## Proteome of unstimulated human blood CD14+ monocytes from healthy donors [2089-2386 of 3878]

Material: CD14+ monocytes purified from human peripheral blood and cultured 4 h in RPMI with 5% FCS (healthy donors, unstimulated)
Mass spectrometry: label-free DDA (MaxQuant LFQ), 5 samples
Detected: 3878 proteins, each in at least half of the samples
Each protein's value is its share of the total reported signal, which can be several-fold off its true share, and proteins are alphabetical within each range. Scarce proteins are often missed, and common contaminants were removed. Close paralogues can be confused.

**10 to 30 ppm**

ACAD9
ACAP1
ACO1
ADK
ALDH1B1
ANKHD1
ANXA3
APOOL
ARL6IP4
ARRB1
ARRB2
ARSA
ASMTL
ASPH
ATP13A1
ATP2B1
ATP5MF
ATP5MG
BAG5
BCAT2
BLMH
BLOC1S2
BZW1
C11orf68
C9orf78
CAB39
CARD16
CCDC50
CD163
CD180
CD93
CDK5RAP3
CHAMP1
CHMP1A
CHMP3
CLU
CNOT2
COA6
COASY
COL1A2
COL6A3
COMMD10
COQ9
COX6B1
CRYZ
CSDE1
CTBP1
CTNND1
CTSL
CYC1
CYRIA
DCTN6
DCUN1D1
DENND1A
DHODH
DHX36
DHX37
DOCK10
DPP9
DYNLT1
EEF1E1
EFL1
EIF2B4
EIF3M
EIF4EBP2
EMC2
ENOPH1
ENY2
ERBIN
ETFDH
EXOC4
EXOSC6
F11R
FADD
FAHD1
FCAR
FDXR
FGFR1OP2
FOXK1
GALE
GALNT2
GALT
GATC
GDAP2
GGA3
GLRX5
GNG10
GNPDA1
GOLGA2
GON7
GP1BB
GPS1
GPSM3
GSTM1
GTF2F2
GTPBP1
GUK1
GYS1
HAGH
HBS1L
HECTD3
HEXIM1
HIBADH
HIBCH
HIGD1A
HLA-E
HNRNPLL
HOMER3
HP
HTATIP2
IDH3G
IGKC
IKBKB
INPPL1
JUND
KAT8
KDM3B
LACTB
LAIR1
LEMD3
LGALS9
LHPP
LILRA5
LILRB4
LIMS1
LRRC25
LRRFIP2
LSM6
LSM7
LUM
LYAR
MAFG
MAP2K4
MAP4K4
MAPKAPK2
MARK2
MBOAT7
MCCC1
MCM6
MESD
MIA2
MLKL
MPP1
MRPL13
MRPL44
MRPS23
MRRF
MSRB1
MYCBP
MYD88
MYG1
MYO5A
NADSYN1
NAGA
NAT10
NCAPD2
NCAPH
NCBP1
NCBP3
NCKAP1L
NCLN
NDUFAB1
NDUFS5
NEK7
NEMF
NENF
NFAM1
NFYA
NIFK
NIPBL
NIPSNAP3A
NTPCR
NXF1
OAS1
OAS3
OGT
OPTN
ORMDL1/ORMDL2
OSBPL11
PAPOLA
PDE12
PDIA5
PI4K2A
PIP4K2B
PITRM1
PLAUR
PLD4
PMM2
PMVK
PNKP
PNPLA6
POLD3
POLR2E
PPIL3
PPIP5K2
PPP1CB
PPP1R11
PPP2R2A
PPP2R5A
PPP2R5D
PPP4C
PRCC
PRPS1
PRPS2
PSMB7
PSMD10
PSMD5
PTMS
PTPN23
QDPR
RAB4B
RAD23A
RALA
RAMAC
RBM47
RCN2
RETREG2
RHOC
RHOT2
ROCK2
RPAP3
RPL35A
RPS6KA4
RRP12
RTRAF
SCARB2
SCPEP1
SCRIB
SEC24B
SEC24D
SETD3
SHC1
SLAIN2
SLC27A1
SLC35F6
SMARCB1
SNRPD1
SNX9
SPAST
SPTLC2
SRA1
SRGAP2/SRGAP2B
SRM
STAB1
STRN4
STT3A
STX10
STX3
STXBP3
SUMF1
SUMO3
SYNE1
TAB1
TBC1D10B
TBC1D15
TBL1XR1
TECR
TGOLN2
TIGAR
TIMM10
TIMM13
TIMM44
TIMM9
TIPRL
TMEM43
TOM1L2
TOR4A
TP53RK
TPMT
TRA2A
TRAFD1
TRAPPC12
TTR
TUBG1/TUBG2
TUBGCP2
TUBGCP3
UCHL5
USF2
USP19
USP9X
VNN2
VPS11
VPS18
VPS25
WAC
WAPL
WASHC3
WASHC4
WDR5
WDR70
WNK1
XAB2
YKT6
YY1
ZBTB8OS
ZC3H11A
ZFR
ZNF512